## 1,3-beta-glucan synthase component bgs1 (bgs1) in Schizosaccharomyces pombe

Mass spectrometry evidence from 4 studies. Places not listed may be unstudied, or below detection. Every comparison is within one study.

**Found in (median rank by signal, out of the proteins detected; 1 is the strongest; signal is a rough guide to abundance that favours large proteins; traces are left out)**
cultured cells [#790 of 3000 (2 studies, 730 to 860)]

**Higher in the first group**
thiamine (3 h, slp1 repression) vs no thiamine (3 h) — fission yeast p41-nmt1:slp1 cells grown in EMM — 1.5x (n=4)
thiamine (4 h, slp1 repression) vs 0 h — fission yeast p41-nmt1:slp1 cells grown in EMM — 2.1x (n=4)
thiamine (5 h, slp1 repression) vs 0 h — fission yeast p41-nmt1:slp1 cells grown in EMM — 2.4x (n=4)
thiamine (6 h, slp1 repression) vs 0 h — fission yeast p41-nmt1:slp1 cells grown in EMM — 2.5x (n=4)
phosphate starvation for 12 h vs phosphate-replete medium — culture medium of Schizosaccharomyces pombe cells grown in defined synthetic medium for 12 h — 8.8x (n=3)

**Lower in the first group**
phosphate-free medium for 24 h vs before starvation — Schizosaccharomyces pombe whole-cell lysates — 1.4x